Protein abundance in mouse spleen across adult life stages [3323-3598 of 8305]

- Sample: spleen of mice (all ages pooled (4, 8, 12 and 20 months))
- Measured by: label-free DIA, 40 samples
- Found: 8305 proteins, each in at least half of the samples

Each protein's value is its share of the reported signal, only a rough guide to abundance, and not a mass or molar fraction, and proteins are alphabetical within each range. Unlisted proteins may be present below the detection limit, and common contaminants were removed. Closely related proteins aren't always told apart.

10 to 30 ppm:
gene name,accession,protein name
Abat,P61922,"4-aminobutyrate aminotransferase, mitochondrial"
Ablim1,Q8K4G5,Actin-binding LIM protein 1
Acad10,Q8K370,Acyl-CoA dehydrogenase family member 10
Acss2,Q9QXG4,"Acetyl-coenzyme A synthetase, cytoplasmic"
Ahcyl2,Q68FL4,Putative adenosylhomocysteinase 3
Aldob,Q91Y97,Fructose-bisphosphate aldolase B
Ampd3,O08739,AMP deaminase 3
Angel2,Q8K1C0,Protein angel homolog 2
Ano6,Q6P9J9,Anoctamin-6
Ap1g2,O88512,AP-1 complex subunit gamma-like 2
Apobr,Q8VBT6,Apolipoprotein B receptor
Apoc3,P33622,Apolipoprotein C-III
Arpin,Q9D0A3,Arpin
Asb6,Q91ZU1,Ankyrin repeat and SOCS box protein 6
Atp1a2,Q6PIE5,Sodium/potassium-transporting ATPase subunit alpha-2
Aup1,P70295,Lipid droplet-regulating VLDL assembly factor AUP1
B4galnt1,Q09200,"Beta-1,4 N-acetylgalactosaminyltransferase 1"
Bag2,Q91YN9,BAG family molecular chaperone regulator 2
Bckdha,P50136,"2-oxoisovalerate dehydrogenase subunit alpha, mitochondrial"
Birc6,O88738,Dual E2 ubiquitin-conjugating enzyme/E3 ubiquitin-protein ligase BIRC6
Bmp2k,Q91Z96,BMP-2-inducible protein kinase
Bop1,P97452,Ribosome biogenesis protein BOP1
Brcc3,P46737,Lys-63-specific deubiquitinase BRCC36
Brox,Q8K2Q7,BRO1 domain-containing protein BROX
Btaf1,E9QAE3,B-TFIID TATA-box-binding protein-associated factor 1
Ccdc124,Q9D8X2,Coiled-coil domain-containing protein 124
Cct6b,Q61390,T-complex protein 1 subunit zeta-2
Cd1d1,P11609,Antigen-presenting glycoprotein CD1d1
Cd2,P08920,T-cell surface antigen CD2
Cd3g,P11942,T-cell surface glycoprotein CD3 gamma chain
Cd84,Q18PI6,SLAM family member 5
Cd93,O89103,Complement component C1q receptor
Cdc73,Q8JZM7,Parafibromin
Cdk6,Q64261,Cyclin-dependent kinase 6
Cel,Q64285,Bile salt-activated lipase
Cers2,Q924Z4,Ceramide synthase 2
Cfap20,Q8BTU1,Cilia- and flagella-associated protein 20
Cfb,P04186,Complement factor B
Cfd,P03953,Complement factor D
Chmp2b,Q8BJF9,Charged multivesicular body protein 2b
Clec6a,Q9JKF4,C-type lectin domain family 6 member A
Clip1,Q922J3,CAP-Gly domain-containing linker protein 1
Cnot9,Q9JKY0,CCR4-NOT transcription complex subunit 9
Cnrip1,Q5M8N0,CB1 cannabinoid receptor-interacting protein 1
Col6a4,A2AX52,Collagen alpha-4(VI) chain
Coq6,Q8R1S0,"Ubiquinone biosynthesis monooxygenase COQ6, mitochondrial"
Cox17,P56394,Cytochrome c oxidase copper chaperone
Crnkl1,P63154,Crooked neck-like protein 1
Ctr9,Q62018,RNA polymerase-associated protein CTR9 homolog
Cyld,Q80TQ2,Ubiquitin carboxyl-terminal hydrolase CYLD
Cyp2s1,Q9DBX6,Cytochrome P450 2S1
Cyp4b1,Q64462,Cytochrome P450 4B1
Dap3,Q9ER88,Small ribosomal subunit protein mS29
Ddx3y,Q62095,ATP-dependent RNA helicase DDX3Y
Degs1,O09005,Sphingolipid delta(4)-desaturase DES1
Dennd3,A2RT67,DENN domain-containing protein 3
Dhx29,Q6PGC1,ATP-dependent RNA helicase DHX29
Dis3l2,Q8CI75,DIS3-like exonuclease 2
Dmap1,Q9JI44,DNA methyltransferase 1-associated protein 1
Dmd,P11531,Dystrophin
Dnajb6,O54946,DnaJ homolog subfamily B member 6
Dock5,B2RY04,Dedicator of cytokinesis protein 5
Dok1,P97465,Docking protein 1
Dok2,O70469,Docking protein 2
Dpm3,Q9D1Q4,Dolichol-phosphate mannosyltransferase subunit 3
Dtx3l,Q3UIR3,E3 ubiquitin-protein ligase DTX3L
Ehbp1l1,Q99MS7,EH domain-binding protein 1-like protein 1
Eif2b3,B1AUN2,"Eukaryotic translation initiation factor 2B, subunit 3"
Eif2b5,Q8CHW4,Translation initiation factor eIF2B subunit epsilon
Eif2d,Q61211,Eukaryotic translation initiation factor 2D
Eif4g3,Q80XI3,Eukaryotic translation initiation factor 4 gamma 3
Elac2,Q80Y81,Zinc phosphodiesterase ELAC protein 2
Elf1,Q60775,ETS-related transcription factor Elf-1
Elp1,Q7TT37,Elongator complex protein 1
Emc4,Q9CZX9,ER membrane protein complex subunit 4
Enoph1,Q8BGB7,Enolase-phosphatase E1
Enpp4,Q8BTJ4,Bis(5'-adenosyl)-triphosphatase enpp4
Exoc1,Q8R3S6,Exocyst complex component 1
Exoc2,Q9D4H1,Exocyst complex component 2
Exosc1,Q9DAA6,Exosome complex component CSL4
Fah,P35505,Fumarylacetoacetase
Fam32a,Q9CR80,Protein FAM32A
Fam98a,Q3TJZ6,Protein FAM98A
Fcer2,P20693,Low affinity immunoglobulin epsilon Fc receptor
Fkbp15,Q6P9Q6,FK506-binding protein 15
Fntb,Q8K2I1,Protein farnesyltransferase subunit beta
Fryl,F8VQ05,FRY-like transcription coactivator
Fundc2,Q9D6K8,FUN14 domain-containing protein 2
Gabarap,Q9DCD6,Gamma-aminobutyric acid receptor-associated protein
Ganc,Q8BVW0,Neutral alpha-glucosidase C
Gbf1,Q6DFZ1,Golgi-specific brefeldin A-resistance guanine nucleotide exchange factor 1
Gk,Q64516,Glycerol kinase
Gm45837,F7D3W5,Phosphodiesterase
Gmds,Q8K0C9,"GDP-mannose 4,6 dehydratase"
Gnl3,Q8CI11,Guanine nucleotide-binding protein-like 3
Golga2,Q921M4,Golgin subfamily A member 2
Gpld1,O70362,Phosphatidylinositol-glycan-specific phospholipase D
Gpm6b,P35803,Neuronal membrane glycoprotein M6-b
Grk3,Q3UYH7,G protein-coupled receptor kinase 3
Gtf2a2,Q80ZM7,Transcription initiation factor IIA subunit 2
Gys1,Q9Z1E4,"Glycogen [starch] synthase, muscle"
H2-Oa,Q9QWV1,H2-O alpha
H2-Q8,P14430,"H-2 class I histocompatibility antigen, Q8 alpha chain"
Hdhd5,Q91WM2,Haloacid dehalogenase-like hydrolase domain-containing 5
Hopx,Q8R1H0,Homeodomain-only protein
Hpf1,Q8CFE2,Histone PARylation factor 1
Hpgd,Q8VCC1,15-hydroxyprostaglandin dehydrogenase [NAD(+)]
Hspa12a,Q8K0U4,Heat shock 70 kDa protein 12A
Htatip2,Q9Z2G9,Protein HTATIP2
Htatsf1,Q8BGC0,17S U2 SnRNP complex component HTATSF1
Hvcn1,Q3U2S8,Voltage-gated hydrogen channel 1
Icmt,Q9EQK7,Protein-S-isoprenylcysteine O-methyltransferase
Ifi203,O35368,Interferon-activable protein 203
Igkv3-12,A0A140T8P0,Immunoglobulin kappa variable 3-12
Igkv3-5,A0A140T8M6,Immunoglobulin kappa chain variable 3-5
Igkv8-19,A0A140T8M4,Immunoglobulin kappa variable 8-19
Inpp5b,Q8K337,"Type II inositol 1,4,5-trisphosphate 5-phosphatase"
Ipo4,Q8VI75,Importin-4
Irf4,Q64287,Interferon regulatory factor 4
Itga2,Q62469,Integrin alpha-2
Itga9,B8JK39,Integrin alpha-9
Kpna1,Q60960,Importin subunit alpha-5
Lamb2,Q61292,Laminin subunit beta-2
Lgalsl,Q8VED9,Galectin-related protein
Limch1,Q3UH68,LIM and calponin homology domains-containing protein 1
Limd1,Q9QXD8,LIM domain-containing protein 1
Litaf,Q9JLJ0,Lipopolysaccharide-induced tumor necrosis factor-alpha factor homolog
Lrrc25,Q8K1T1,Leucine-rich repeat-containing protein 25
Lrrc8c,Q8R502,Volume-regulated anion channel subunit LRRC8C
Lsg1,Q3UM18,Large subunit GTPase 1 homolog
Lsm12,Q9D0R8,Protein LSM12
Ltbp3,Q61810,Latent-transforming growth factor beta-binding protein 3
Lyar,Q08288,Cell growth-regulating nucleolar protein
Map1a,Q9QYR6,Microtubule-associated protein 1A
Map1lc3b,Q9CQV6,Microtubule-associated protein 1 light chain 3 beta
Map2k3,O09110,Dual specificity mitogen-activated protein kinase kinase 3
Mif4gd,Q3UBZ5,MIF4G domain-containing protein
Mindy1,Q76LS9,Ubiquitin carboxyl-terminal hydrolase MINDY-1
Mlkl,Q9D2Y4,Mixed lineage kinase domain-like protein
Mmp8,O70138,Neutrophil collagenase
Mon2,Q80TL7,Protein MON2 homolog
Morf4l1,P60762,Mortality factor 4-like protein 1
Mpv17,P19258,Mitochondrial inner membrane protein Mpv17
Mrgbp,Q9DAT2,MRG/MORF4L-binding protein
Mrps34,Q9JIK9,Small ribosomal subunit protein mS34
Mtmr3,Q8K296,"Phosphatidylinositol-3,5-bisphosphate 3-phosphatase MTMR3"
Mtss1,Q8R1S4,Protein MTSS 1
Myo9b,Q9QY06,Unconventional myosin-IXb
Myom3,A2ABU4,Myomesin-3
Nadk,P58058,NAD kinase
Ncbp3,Q8BZR9,Nuclear cap-binding protein subunit 3
Ndrg3,Q9QYF9,Protein NDRG3
Ndufv3,Q3U422,Complex I-9kD
Nek9,Q8K1R7,Serine/threonine-protein kinase Nek9
Nhlrc3,Q8CCH2,NHL repeat-containing protein 3
Nid1,P10493,Nidogen-1
Nifk,Q91VE6,MKI67 FHA domain-interacting nucleolar phosphoprotein
Nipbl,Q6KCD5,Nipped-B-like protein
Nosip,Q9D6T0,Nitric oxide synthase-interacting protein
Nrbp1,Q99J45,Nuclear receptor-binding protein
Nudcd1,Q6PIP5,NudC domain-containing protein 1
Nup107,Q8BH74,Nuclear pore complex protein Nup107
Nup133,Q8R0G9,Nuclear pore complex protein Nup133
Nup214,Q80U93,Nuclear pore complex protein Nup214
Nup43,P59235,Nucleoporin Nup43
Nup58,Q8R332,Nucleoporin p58/p45
Oas3,Q8VI93,2'-5'-oligoadenylate synthase 3
Orm1,Q60590,Alpha-1-acid glycoprotein 1
P10404,P10404,MLV-related proviral Env polyprotein
Papss1,Q60967,Bifunctional 3'-phosphoadenosine 5'-phosphosulfate synthase 1
Pawr,Q925B0,PRKC apoptosis WT1 regulator protein
Pcid2,Q8BFV2,PCI domain-containing protein 2
Pcif1,P59114,mRNA (2'-O-methyladenosine-N(6)-)-methyltransferase
Pdzd8,B9EJ80,PDZ domain-containing protein 8
Pecam1,Q08481,Platelet endothelial cell adhesion molecule
Pelp1,Q9DBD5,"Proline-, glutamic acid- and leucine-rich protein 1"
Pfkm,P47857,"ATP-dependent 6-phosphofructokinase, muscle type"
Pik3r4,Q8VD65,Phosphoinositide 3-kinase regulatory subunit 4
Pitpnm1,O35954,Membrane-associated phosphatidylinositol transfer protein 1
Plaat3,Q8R3U1,Phospholipase A and acyltransferase 3
Plcg1,Q62077,"1-phosphatidylinositol 4,5-bisphosphate phosphodiesterase gamma-1"
Plekha2,Q9ERS5,Pleckstrin homology domain-containing family A member 2
Pon1,P52430,Serum paraoxonase/arylesterase 1
Pop1,Q8K205,"Processing of 1, ribonuclease P/MRP family, (S. cerevisiae)"
Ppfibp1,Q8C8U0,Liprin-beta-1
Ppm1a,P49443,Protein phosphatase 1A
Ppp2cb,P62715,Serine/threonine-protein phosphatase 2A catalytic subunit beta isoform
Ppp2r1b,Q7TNP2,Serine/threonine-protein phosphatase 2A 65 kDa regulatory subunit A beta isoform
Ppp2r5b,Q6PD28,Serine/threonine-protein phosphatase 2A 56 kDa regulatory subunit beta isoform
Prune1,Q8BIW1,Exopolyphosphatase PRUNE1
Psmg2,Q9EST4,Proteasome assembly chaperone 2
Psmg3,Q9CZH3,Proteasome assembly chaperone 3
Ptpn9,O35239,Tyrosine-protein phosphatase non-receptor type 9
Ptrhd1,D3Z4S3,Putative peptidyl-tRNA hydrolase PTRHD1
Pum3,Q8BKS9,Pumilio homolog 3
Pwp1,Q99LL5,Periodic tryptophan protein 1 homolog
Pwp2,Q8BU03,Periodic tryptophan protein 2 homolog
Rab6b,P61294,Ras-related protein Rab-6B
Rad9a,Q9Z0F6,Cell cycle checkpoint control protein RAD9A
Rbm38,Q62176,RNA-binding protein 38
Rbm7,Q9CQT2,RNA-binding protein 7
Rbms2,Q8VC70,"RNA-binding motif, single-stranded-interacting protein 2"
Reep6,Q9JM62,Receptor expression-enhancing protein 6
Reps1,O54916,RalBP1-associated Eps domain-containing protein 1
Rgs19,Q9CX84,Regulator of G-protein signaling 19
Rhot1,Q8BG51,Mitochondrial Rho GTPase 1
Ric8a,Q3TIR3,Chaperone Ric-8A
Rnf2,Q9CQJ4,E3 ubiquitin-protein ligase RING2
Rnf20,Q5DTM8,E3 ubiquitin-protein ligase BRE1A
Rngtt,O55236,mRNA-capping enzyme
Rpl7l1,Q9D8M4,Large ribosomal subunit protein uL30-like 1
Rrp12,Q6P5B0,RRP12-like protein
Rrp9,Q91WM3,U3 small nucleolar RNA-interacting protein 2
Scrn2,Q8VCA8,Secernin-2
Selenow,P63300,Selenoprotein W
Sephs2,P97364,"Selenide, water dikinase 2"
Sh3glb2,Q8R3V5,Endophilin-B2
Sigmar1,O55242,Sigma non-opioid intracellular receptor 1
Sirt7,Q8BKJ9,NAD-dependent protein deacetylase sirtuin-7
Slc25a10,Q9QZD8,Mitochondrial dicarboxylate carrier
Slc27a4,Q91VE0,Long-chain fatty acid transport protein 4
Slco2a1,Q9EPT5,Solute carrier organic anion transporter family member 2A1
Smarca2,Q6DIC0,SWI/SNF-related matrix-associated actin-dependent regulator of chromatin subfamily A member 2
Sp140,Q6NSQ5,Sp140 nuclear body protein
Spi1,P17433,Transcription factor PU.1
Srbd1,Q497V5,S1 RNA-binding domain-containing protein 1
Srpk1,O70551,SRSF protein kinase 1
Strn4,P58404,Striatin-4
Stx11,Q9D3G5,Syntaxin-11
Stx6,Q9JKK1,Syntaxin-6
Stxbp5,Q8K400,Syntaxin-binding protein 5
Syf2,Q9D198,Pre-mRNA-splicing factor SYF2
Sypl,D6RFU9,Synaptophysin-like protein
Taf15,Q8BQ46,"TAF15 RNA polymerase II, TATA box binding protein (TBP)-associated factor"
Tbc1d10c,Q8C9V1,Carabin
Tbc1d5,Q80XQ2,TBC1 domain family member 5
Tbcc,Q8VCN9,Tubulin-specific chaperone C
Tfe3,Q64092,Transcription factor E3
Thbd,P15306,Thrombomodulin
Thoc1,Q8R3N6,THO complex subunit 1
Thyn1,Q91YJ3,Thymocyte nuclear protein 1
Tk1,P04184,"Thymidine kinase, cytosolic"
Tle3,Q08122,Transducin-like enhancer protein 3
Tlr9,Q9EQU3,Toll-like receptor 9
Tmed4,Q8R1V4,Transmembrane emp24 domain-containing protein 4
Tmem11,Q8BK08,"Transmembrane protein 11, mitochondrial"
Tmem87a,Q8BXN9,Transmembrane protein 87A
Tmod1,P49813,Tropomodulin-1
Tor3a,Q9ER38,Torsin-3A
Tp53bp1,P70399,TP53-binding protein 1
Trim34a,Q99PP6,E3 ubiquitin-protein ligase TRIM34A
Trim47,Q8C0E3,E3 ubiquitin-protein ligase TRIM47
Trmt61a,Q80XC2,tRNA (adenine(58)-N(1))-methyltransferase catalytic subunit TRMT61A
Trp53i11,Q4QQM4,Tumor protein p53-inducible protein 11
Trp53rka,Q5U452,Non-specific serine/threonine protein kinase
Tsfm,Q9CZR8,"Elongation factor Ts, mitochondrial"
Ttc39b,Q8BYY4,Tetratricopeptide repeat protein 39B
Ttpal,Q9D3D0,Alpha-tocopherol transfer protein-like
Tyms,P07607,Thymidylate synthase
Ubac2,Q8R1K1,Ubiquitin-associated domain-containing protein 2
Ubap2,Q91VX2,Ubiquitin-associated protein 2
Ube2e1,P52482,Ubiquitin-conjugating enzyme E2 E1
Ube2g1,P62254,Ubiquitin-conjugating enzyme E2 G1
Ube2g2,P60605,Ubiquitin-conjugating enzyme E2 G2
Ube4a,E9Q735,Ubiquitin conjugation factor E4 A
Ugdh,O70475,UDP-glucose 6-dehydrogenase
Unc13d,B2RUP2,Protein unc-13 homolog D
Urb1,Q571H0,Nucleolar pre-ribosomal-associated protein 1
Usp10,P52479,Ubiquitin carboxyl-terminal hydrolase 10
Usp47,Q8BY87,Ubiquitin carboxyl-terminal hydrolase 47
Vps18,Q8R307,Vacuolar protein sorting-associated protein 18 homolog
Vps35l,Q8BWQ6,VPS35 endosomal protein-sorting factor-like
Washc4,Q3UMB9,WASH complex subunit 4
Wdr36,Q3TA68,WD repeat domain 36
Xab2,Q9DCD2,Pre-mRNA-splicing factor SYF1
Zc3h15,Q3TIV5,Zinc finger CCCH domain-containing protein 15